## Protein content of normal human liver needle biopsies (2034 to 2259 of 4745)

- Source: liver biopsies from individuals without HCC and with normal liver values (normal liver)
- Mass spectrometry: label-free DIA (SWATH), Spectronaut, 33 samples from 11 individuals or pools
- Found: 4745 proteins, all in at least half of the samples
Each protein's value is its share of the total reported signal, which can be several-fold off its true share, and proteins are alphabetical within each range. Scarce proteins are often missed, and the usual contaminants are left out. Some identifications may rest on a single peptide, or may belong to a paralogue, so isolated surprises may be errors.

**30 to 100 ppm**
- ABCC2
- ABCE1
- ABRACL
- ACADL
- ACBD5
- AGFG2
- AGPAT2
- ANG
- ANXA1
- ANXA13
- APOF
- APOM
- APOOL
- ARFGAP2
- ARHGAP31
- ARSL
- ASGR2
- ATAD1
- ATP6V1E1
- AVIL
- BAG2
- BAIAP2
- BAX
- BUB3
- C5
- CAMK2B
- CAMK2D
- CARS2
- CCNT1
- CD151
- CDH1
- CFHR1
- CHCHD4
- CHMP1B
- CHMP2A
- CIAO1
- CIRBP
- CKAP4
- CLEC3B
- CLINT1
- CNPY3
- COG3
- COPS8
- COX6A1
- COX7A2L
- CPQ
- CTSC
- CYFIP1
- CYP2J2
- CYRIB
- CZIB
- DAG1
- DAP
- DCTN6
- DEK
- DERA
- DES
- DIAPH1
- DNASE2
- DPM3
- DPT
- DPYD
- DYNC1LI2
- EFHD1
- EIF3A
- EIF3E
- EIF3L
- ELAVL1
- ENSA
- EPB41L2
- EXOC1
- F12
- FABP3
- FARSB
- FBL
- FCF1
- FCGR2B
- FDFT1
- FKBP11
- FLOT1
- FLOT2
- FUS
- G3BP1
- GALK2
- GBA3
- GMPR
- GNB4
- GNE
- GNG2
- GNG5
- HDHD2
- HMGN4
- HRG
- IARS1
- IDH3G
- IDNK
- IGHV1-69
- IGKV4-1
- IGLV3-19
- IGLV3-9
- INPP1
- IST1
- ITGB5
- ITPR3
- JAGN1
- JUP
- KTN1
- LAMTOR1
- LBR
- LGALS3
- LIMS2
- LIN7A
- LMO7
- LSM5
- LZIC
- MBNL2
- MECR
- MIEN1
- MLXIPL
- MOCS2
- MRPL12
- MT-CO3
- NAP1L4
- NASP
- NDRG1
- NDUFB1
- NFIA
- NOL6
- NOP58
- NT5C2
- OBSCN
- ORMDL1
- OSTC
- PACSIN2
- PAIP1
- PALM2AKAP2
- PARVA
- PATJ
- PDCD6
- PEMT
- PEX19
- PFKFB1
- PIN1
- PIR
- PKP2
- PLIN3
- PPIE
- PPIL3
- PPP2R2A
- PPT1
- PREB
- PRPF8
- PRRC1
- PSMB10
- PSMF1
- PTRHD1
- PUDP
- RAB21
- RAB2A
- RAPH1
- RBBP7
- RBM39
- RCC1
- RDH10
- RICTOR
- RIMBP3C/RIMBP3B/RIMBP3
- RNASE2
- RNASET2
- RPA1
- RPE
- RRAS2
- RTN4IP1
- RUVBL2
- SAMM50
- SCFD1
- SDHC
- SEC61G
- SEC62
- SERPINB8
- SERPINB9
- SETD1A
- SF3B3
- SFXN5
- SGTA
- SLC30A1
- SLCO1B3
- SNAP29
- SNCA
- SNRPB2
- SNX2
- SNX6
- SNX9
- SORBS3
- SPATS2L
- SQSTM1
- STARD9
- STAT1
- TACO1
- TAPBP
- TGOLN2
- THRAP3
- TIMM44
- TM9SF3
- TMED4
- TMEM11
- TMEM167A
- TMEM230
- TMOD3
- TNPO1
- TNS1
- TOR1AIP1
- TPD52L1
- TSFM
- TSPAN6
- TTLL12
- TUFT1
- TXN2
- TXNDC12
- UAP1L1
- UFD1
- UPF1
- VAMP4
- VARS1
- VWA8
- WDR45B
- ZYX